Pseudomonas aeruginosa PA14_26540 (Solute-binding protein family 3/N-terminal domain-containing protein)

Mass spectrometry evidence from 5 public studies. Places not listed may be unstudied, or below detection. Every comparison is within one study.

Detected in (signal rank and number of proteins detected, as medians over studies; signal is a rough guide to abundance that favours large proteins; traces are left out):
  pellicle biofilm | #510 of 1800 (1 study)
  cultured cells | #1200 of 2700 (5 studies, 1000 to 1400)

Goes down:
  Pseudomonas aeruginosa UCBPP-PA14 cells in MOPS minimal medium; nutrient-replete growth vs 48 h nitrogen starvation: 2-fold (n=4)